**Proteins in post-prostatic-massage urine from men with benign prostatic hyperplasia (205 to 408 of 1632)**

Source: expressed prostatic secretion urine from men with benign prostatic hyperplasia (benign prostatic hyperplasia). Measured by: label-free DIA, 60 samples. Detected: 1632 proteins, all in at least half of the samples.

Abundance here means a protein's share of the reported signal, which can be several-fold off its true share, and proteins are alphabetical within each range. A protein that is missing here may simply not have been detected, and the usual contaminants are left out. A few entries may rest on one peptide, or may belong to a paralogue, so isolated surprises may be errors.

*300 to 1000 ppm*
• ABHD14B
• ANTXR1
• ATRN
• B4GAT1
• C4A
• C7
• CD27
• CD40
• CDC42
• CDH2
• CEL
• CFI
• CLEC3B
• COL4A2
• CSPG4
• DLST
• DNASE2
• DNER
• DPEP1
• EEF1A1/EEF1A1P5
• EZR
• FCGR3A
• GDF10
• GP2
• GUCA2A
• H2BC12/H2BC12L/H2BC5/…
• HEXA
• HMCN1
• HSPA1A
• IGFBP2
• IGHV3-33
• IGKV2-30
• INAFM1
• IST1
• ITIH4
• LCMT1
• LDHB
• LEAP2
• LTBP2
• NAGA
• NAPSA
• NENF
• NID1
• NUTF2
• PDGFB
• PGLS
• PGLYRP2
• PTPRS
• PVR
• QSOX1
• ROBO4
• S100A11
• SGSH
• SIAE
• SOD1
• VCAM1
• VTA1
• ZG16B

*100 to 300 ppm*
• ACE
• ACP2
• AFM
• ANXA1
• ANXA2
• ANXA5
• AOC1
• APCS
• APOA1
• APOM
• APP
• ARSA
• BASP1
• BCAM
• BGN
• BHMT
• BHMT2
• CA2
• CADM1
• CALCA
• CAMP
• CCN2
• CCN5
• CD177
• CD9
• CDH11
• CDHR5
• CFB
• CHMP1B
• CHMP5
• CILP
• CKB
• CLMP
• CNTFR
• COL12A1
• COL6A3
• CPM
• CPVL
• CRMP1/DPYSL3/DPYSL2
• CTBS
• CTSC
• CTSH
• DCXR
• DDAH2
• DHX9
• DNASE1
• DPT
• DSC2
• DSTN
• EFEMP2
• EIF6
• ELANE
• ENDOD1
• ENO1
• EPHB4
• FAM3B
• FBLN7
• FBP1
• FGA
• FGFR2
• FGG
• FOLR1
• GAS1
• GGT1
• GLIPR2
• GNB1
• GNB2
• GNG12
• GPRC5B
• GPRC5C
• HAVCR2
• HSP90AB1
• HSPA8
• HSPB1
• HTRA1
• IFNAR2
• IGHG4
• IGHM
• IGLV1-47
• IGLV3-21
• ISLR
• JAM3
• LAMA4
• LAMP2
• LDLR
• LRP1
• LSAMP
• LY6D
• LY6H
• LYZ
• MCAM
• MDH1
• MDK
• MGAM
• MOCS2
• MUC1
• MYDGF
• MYLK
• NAGLU
• NHLRC3
• OSCAR
• PARK7
• PCDHGC3
• PDCD1LG2
• PDGFA
• PFN2
• PGA4/PGA3/PGA5
• PGK1
• PGLYRP1
• PHPT1
• PKM
• PLA2G2A
• PLAU
• PLXDC2
• PODXL
• PRDX6
• RAB13
• RAB1B
• RAC1
• RARRES1
• RTN4RL2
• SCUBE2
• SDC4
• SDCBP
• SERPINC1
• SLC44A2
• SLITRK1
• SPINK5
• SPINT2
• THBD
• THBS1
• TIMP1
• TINAGL1
• TMBIM1
• TMEM198
• TMPRSS2
• TNFRSF14
• TNXB
• TPI1
• TPP1
• TSPAN6
• TUBA1B/TUBA3E/TUBA1A/…
• TXN
• VAT1
• VDAC1
• XYLT1